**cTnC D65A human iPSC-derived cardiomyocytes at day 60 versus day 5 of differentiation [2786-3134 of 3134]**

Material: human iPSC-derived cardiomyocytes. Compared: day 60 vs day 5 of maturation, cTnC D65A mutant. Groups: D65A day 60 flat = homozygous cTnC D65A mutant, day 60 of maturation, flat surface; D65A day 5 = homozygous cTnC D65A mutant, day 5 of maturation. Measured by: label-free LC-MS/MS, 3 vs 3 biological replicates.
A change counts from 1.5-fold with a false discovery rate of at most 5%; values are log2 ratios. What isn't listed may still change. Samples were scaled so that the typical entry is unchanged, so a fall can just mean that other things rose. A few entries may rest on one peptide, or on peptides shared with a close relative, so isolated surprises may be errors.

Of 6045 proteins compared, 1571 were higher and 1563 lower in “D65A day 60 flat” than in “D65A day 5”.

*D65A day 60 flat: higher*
SH3GLB2: +1.2, 3/3 agree; ROCK2: +1.2, 3/3 agree; RAB5B: +1.2, 3/3 agree; SRPRA: +1.2, 3/3 agree; FLOT2: +1.2, 3/3 agree; GGA1: +1.1, 3/3 agree; THEM6: +1.1, 3/3 agree; SLK: +1.1, 3/3 agree; GALNT2: +1.1, 3/3 agree; AKR1B1: +1.1, 3/3 agree; UBE2B: +1.1, 3/3 agree; TPMT: +1.1, 3/3 agree; ECHDC3: +1.1, 3/3 agree.
L2HGDH: +1.1, 3/3 agree; PHB1: +1.1, 3/3 agree; CEMIP2: +1.1, 3/3 agree; CCT4: +1.1, 3/3 agree; SPARC: +1.1, 3/3 agree; APEH: +1.1, 3/3 agree; SAMD4B: +1.1, 3/3 agree; RPN2: +1.1, 3/3 agree; CORO1C: +1.1, 3/3 agree; TOR1A: +1.1, 3/3 agree; DNAJC13: +1.1, 3/3 agree; EPM2AIP1: +1.1, 3/3 agree; VPS37C: +1.1, 3/3 agree.
BLVRB: +1.1, 3/3 agree; WASL: +1.1, 3/3 agree; PPCS: +1.1, 3/3 agree; HMGCL: +1.1, 3/3 agree; EPRS1: +1.1, 3/3 agree; ISOC2: +1.1, 3/3 agree; TIMM44: +1.1, 3/3 agree; CYP51A1: +1.1, 3/3 agree; UBQLN2: +1.1, 3/3 agree; NCKAP1: +1.1, 3/3 agree; ATP6V0D1: +1.1, 3/3 agree; FKBP10: +1.1, 3/3 agree; EPB41L3: +1.1, 3/3 agree.
PICALM: +1.1, 3/3 agree; ZBTB6: +1.1, 3/3 agree; TMED7: +1.1, 3/3 agree; ERGIC1: +1.1, 3/3 agree; GPR89B: +1.1, 3/3 agree; XPO7: +1.1, 3/3 agree; CLIC4: +1.1, 3/3 agree; PREP: +1.1, 3/3 agree; RDX: +1.1, 3/3 agree; USP15: +1.1, 3/3 agree; TTC19: +1.1, 3/3 agree; CALU: +1.1, 3/3 agree; CTSL: +1.1, 3/3 agree.
GRHPR: +1.1, 3/3 agree; SEC24B: +1.1, 3/3 agree; CUL5: +1.0, 3/3 agree; MECR: +1.0, 3/3 agree; SDCBP: +1.0, 3/3 agree; NCKIPSD: +1.0, 3/3 agree; PCCB: +1.0, 3/3 agree; MAPK3: +1.0, 3/3 agree; NHLRC2: +1.0, 3/3 agree; ECE1: +1.0, 3/3 agree; MRPL24: +1.0, 3/3 agree; GNS: +1.0, 3/3 agree; ERP44: +1.0, 3/3 agree.
SIRT3: +1.0, 3/3 agree; RRAGC: +1.0, 3/3 agree; PSMB3: +1.0, 3/3 agree; SERPINB6: +1.0, 3/3 agree; TM9SF4: +1.0, 3/3 agree; RAB7A: +1.0, 3/3 agree; SCP2: +1.0, 3/3 agree; STK19: +1.0, 3/3 agree; PPIB: +1.0, 3/3 agree; PMPCA: +1.0, 3/3 agree; EMC2: +1.0, 3/3 agree; RTKN: +1.0, 3/3 agree; DDOST: +1.0, 3/3 agree.
MOCS2: +1.0, 3/3 agree; SLC44A2: +1.0, 3/3 agree; USP5: +1.0, 3/3 agree; RHOT2: +1.0, 3/3 agree; VDAC3: +1.0, 3/3 agree; SLC25A17: +1.0, 3/3 agree; EHD1: +1.0, 3/3 agree; HEXB: +1.0, 3/3 agree; COG7: +1.0, 3/3 agree; MRPL37: +1.0, 3/3 agree; GIPC1: +1.0, 3/3 agree; ILVBL: +1.0, 3/3 agree; SNX6: +1.0, 3/3 agree.
TXN2: +1.0, 3/3 agree; VPS35: +1.0, 3/3 agree; PSME1: +1.0, 3/3 agree; LYPLA1: +1.0, 3/3 agree; COX11: +1.0, 3/3 agree; RPN1: +1.0, 3/3 agree; MTX1: +1.0, 3/3 agree; MYL6: +1.0, 3/3 agree; HIBCH: +1.0, 3/3 agree; SAR1A: +0.9, 3/3 agree; TP53RK: +0.9, 3/3 agree; MVD: +0.9, 3/3 agree; ETFB: +0.9, 3/3 agree.
CKAP4: +0.9, 3/3 agree; SRPRB: +0.9, 3/3 agree; PRCP: +0.9, 3/3 agree; DAP3: +0.9, 3/3 agree; GALE: +0.9, 3/3 agree; XXYLT1: +0.9, 3/3 agree; MRPL19: +0.9, 3/3 agree; EEFSEC: +0.9, 3/3 agree; COLGALT1: +0.9, 3/3 agree; PMPCB: +0.9, 3/3 agree; MTOR: +0.9, 3/3 agree; GATD3B: +0.9, 3/3 agree; UQCRC1: +0.9, 3/3 agree.
ARL1: +0.9, 3/3 agree; VPS35L: +0.9, 3/3 agree; DYNC1I2: +0.9, 3/3 agree; PREB: +0.9, 3/3 agree; ESD: +0.9, 3/3 agree; KPNA1: +0.9, 3/3 agree; CLTC: +0.9, 3/3 agree; NDUFS5: +0.9, 3/3 agree; PIGK: +0.9, 3/3 agree; PHB2: +0.9, 3/3 agree; EIF2B5: +0.9, 3/3 agree; TTN: +0.9, 3/3 agree; NDRG2: +0.9, 3/3 agree.
HSD17B10: +0.9, 3/3 agree; JUP: +0.9, 3/3 agree; FDXR: +0.9, 3/3 agree; DYNC1LI2: +0.9, 3/3 agree; GAA: +0.9, 3/3 agree; PRDX3: +0.9, 3/3 agree; SEL1L: +0.9, 3/3 agree; RAD23A: +0.9, 3/3 agree; ATG3: +0.9, 3/3 agree; EXOC2: +0.9, 3/3 agree; NAGA: +0.9, 3/3 agree; SKIC2: +0.9, 3/3 agree; NDUFAB1: +0.9, 3/3 agree.
STRN: +0.9, 3/3 agree; H2AZ1: +0.8, 3/3 agree; DNAJC10: +0.8, 3/3 agree; DHRS7B: +0.8, 3/3 agree; GLG1: +0.8, 3/3 agree; NDUFV1: +0.8, 3/3 agree; OXSR1: +0.8, 3/3 agree; MRPL4: +0.8, 3/3 agree; STX18: +0.8, 3/3 agree; CCDC90B: +0.8, 3/3 agree; SCRN2: +0.8, 3/3 agree; GFM1: +0.8, 3/3 agree; FAM114A1: +0.8, 3/3 agree.
FBN2: +0.8, 3/3 agree; MAP1S: +0.8, 3/3 agree; LZIC: +0.8, 3/3 agree; IMMT: +0.8, 3/3 agree; UCHL3: +0.8, 3/3 agree; CPNE3: +0.8, 3/3 agree; HARS1: +0.8, 3/3 agree; ALDH7A1: +0.8, 3/3 agree; POP7: +0.8, 3/3 agree; DCTN6: +0.8, 3/3 agree; AGO3: +0.8, 3/3 agree; MRRF: +0.8, 3/3 agree; COQ5: +0.8, 3/3 agree.
AKAP12: +0.8, 3/3 agree; OPA1: +0.8, 3/3 agree; RAB5C: +0.8, 3/3 agree; PSMD2: +0.8, 3/3 agree; TCP1: +0.8, 3/3 agree; GDI1: +0.8, 3/3 agree; CPNE1: +0.8, 3/3 agree; EXOC1: +0.8, 3/3 agree; COMMD2: +0.7, 3/3 agree; NAGK: +0.7, 3/3 agree; COPS6: +0.7, 3/3 agree; MYO1B: +0.7, 3/3 agree; AHNAK: +0.7, 3/3 agree.
SSBP1: +0.7, 3/3 agree; ARL8A: +0.7, 3/3 agree; MLEC: +0.7, 3/3 agree; SARS2: +0.7, 3/3 agree; CUTA: +0.7, 3/3 agree; YARS1: +0.7, 3/3 agree; FERMT1: +0.7, 3/3 agree; PPP1R14B: +0.7, 3/3 agree; FAM162A: +0.7, 3/3 agree; HSD17B12: +0.7, 3/3 agree; CUL2: +0.7, 3/3 agree; RAB11B: +0.7, 3/3 agree; COPB1: +0.7, 3/3 agree.
TIPRL: +0.7, 3/3 agree; UBE2L3: +0.7, 3/3 agree; LAMC1: +0.7, 3/3 agree; DCTN1: +0.6, 3/3 agree; PPP2CA: +0.6, 3/3 agree; PPP1CB: +0.6, 3/3 agree; EPHX1: +0.6, 3/3 agree; SEC23A: +0.6, 3/3 agree; ARPC5L: +0.6, 3/3 agree; AP3D1: +0.6, 3/3 agree; GPS1: +0.6, 3/3 agree; ZFPL1: +0.6, 3/3 agree.

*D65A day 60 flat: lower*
UBE2I: -1.0, 3/3 agree; RPL10: -1.0, 3/3 agree; PSIP1: -1.0, 3/3 agree; NUP43: -1.0, 3/3 agree; ITGA5: -1.0, 3/3 agree; GRIPAP1: -1.0, 3/3 agree; DAZAP1: -1.0, 3/3 agree; GAR1: -1.0, 3/3 agree; PALS2: -1.0, 3/3 agree; PTPN2: -1.0, 3/3 agree; RPS3A: -1.0, 3/3 agree; PPT1: -1.0, 3/3 agree; PPIL1: -1.0, 3/3 agree.
TAF15: -1.0, 2/2 agree; MLH1: -1.0, 3/3 agree; SF3B1: -1.0, 3/3 agree; WARS1: -1.0, 3/3 agree; AAR2: -1.0, 3/3 agree; NSUN2: -1.0, 3/3 agree; GNL3: -1.0, 3/3 agree; PDCD4: -1.0, 3/3 agree; DUF3456 domain-containing protein (F8W031): -1.0, 3/3 agree; AHCYL1: -1.0, 3/3 agree; SNRPD2: -1.0, 3/3 agree; MAT2A: -1.0, 3/3 agree; EIF1AY: -1.0, 3/3 agree.
ATRX: -0.9, 3/3 agree; CNOT1: -0.9, 3/3 agree; SUGT1: -0.9, 3/3 agree; CTBP2: -0.9, 3/3 agree; GPD2: -0.9, 3/3 agree; RMDN3: -0.9, 3/3 agree; SSR4: -0.9, 3/3 agree; SMARCA5: -0.9, 3/3 agree; DPYSL2: -0.9, 3/3 agree; HNRNPR: -0.9, 3/3 agree; RRBP1: -0.9, 3/3 agree; HNRNPAB: -0.9, 3/3 agree; PRMT1: -0.9, 3/3 agree.
SNRPD3: -0.9, 3/3 agree; DDX23: -0.9, 3/3 agree; DNAAF5: -0.9, 3/3 agree; NUP133: -0.9, 3/3 agree; PRPF19: -0.9, 3/3 agree; POLR1D: -0.9, 3/3 agree; RAD23B: -0.9, 3/3 agree; XRCC5: -0.9, 3/3 agree; CSTF1: -0.9, 3/3 agree; GNPDA1: -0.9, 3/3 agree; NUDT5: -0.9, 3/3 agree; HNRNPD: -0.9, 3/3 agree; HNRNPL: -0.9, 3/3 agree.
RPF2: -0.9, 3/3 agree; LBR: -0.9, 3/3 agree; SCLY: -0.9, 3/3 agree; RPL22: -0.9, 3/3 agree; CNDP2: -0.9, 3/3 agree; SRPK1: -0.9, 3/3 agree; RCN1: -0.9, 3/3 agree; TXLNA: -0.9, 3/3 agree; CERT1: -0.9, 3/3 agree; APPL2: -0.9, 3/3 agree; DHX38: -0.9, 3/3 agree; EEF2: -0.9, 3/3 agree; NUP62: -0.9, 3/3 agree.
CHORDC1: -0.9, 3/3 agree; EIF4A3: -0.9, 3/3 agree; 40S ribosomal protein S17 (H3BNC9): -0.9, 3/3 agree; USP39: -0.9, 3/3 agree; TRIP10: -0.8, 3/3 agree; ERP29: -0.8, 3/3 agree; GOLGA3: -0.8, 3/3 agree; GMFB: -0.8, 3/3 agree; TIMM13: -0.8, 3/3 agree; CORO1B: -0.8, 3/3 agree; PRPF8: -0.8, 3/3 agree; ACIN1: -0.8, 3/3 agree; PDIA4: -0.8, 3/3 agree.
NRDC: -0.8, 3/3 agree; PGLS: -0.8, 3/3 agree; UBE2K: -0.8, 3/3 agree; SRP72: -0.8, 3/3 agree; DFFA: -0.8, 3/3 agree; MACROH2A2: -0.8, 3/3 agree; UBFD1: -0.8, 3/3 agree; ERLIN2: -0.8, 3/3 agree; TPM3: -0.8, 3/3 agree; PSMC3: -0.8, 3/3 agree; NUDCD2: -0.8, 3/3 agree; ELP3: -0.8, 3/3 agree; EWSR1: -0.8, 3/3 agree.
PSMG2: -0.8, 3/3 agree; DNAJB1: -0.8, 3/3 agree; GGCT: -0.8, 3/3 agree; SSB: -0.8, 3/3 agree; RACK1: -0.8, 3/3 agree; HSP90B1: -0.8, 3/3 agree; ATP2B1: -0.8, 3/3 agree; MRE11: -0.8, 3/3 agree; RPLP0: -0.8, 3/3 agree; PRPF3: -0.8, 3/3 agree; ATIC: -0.7, 3/3 agree; GDI2: -0.7, 3/3 agree; CSNK2A1: -0.7, 3/3 agree.
NACA: -0.7, 3/3 agree; CDYL: -0.7, 3/3 agree; PFAS: -0.7, 3/3 agree; RTRAF: -0.7, 3/3 agree; CACYBP: -0.7, 3/3 agree; KPNB1: -0.7, 3/3 agree; METAP2: -0.7, 3/3 agree; TBL3: -0.7, 3/3 agree; Lethal(3)malignant brain tumor-like protein 1 (A0A590UK80): -0.7, 3/3 agree; IMPDH2: -0.7, 3/3 agree; INPP5A: -0.7, 3/3 agree; HNRNPU: -0.7, 3/3 agree; SAP30BP: -0.7, 3/3 agree.
RPS10: -0.7, 3/3 agree; TARDBP: -0.7, 3/3 agree; POLR2C: -0.7, 3/3 agree; CAPN1: -0.7, 3/3 agree; PITPNB: -0.7, 3/3 agree; BTF3: -0.7, 3/3 agree; SRSF3: -0.7, 3/3 agree; HSPA8: -0.7, 3/3 agree; GART: -0.7, 3/3 agree; RBM39: -0.7, 3/3 agree; DDX1: -0.7, 3/3 agree; RPS7: -0.7, 3/3 agree; RPS18: -0.6, 3/3 agree.
RAD50: -0.6, 3/3 agree; CCT6A: -0.6, 3/3 agree; LYPLA2: -0.6, 3/3 agree; THOC5: -0.6, 3/3 agree; RPS2: -0.6, 3/3 agree; MATR3: -0.6, 3/3 agree; HNRNPA2B1: -0.6, 3/3 agree; MAP2K7: -0.6, 3/3 agree; CCAR2: -0.6, 3/3 agree; FAM98B: -0.6, 3/3 agree; STIP1: -0.6, 3/3 agree; DDX39B: -0.6, 3/3 agree.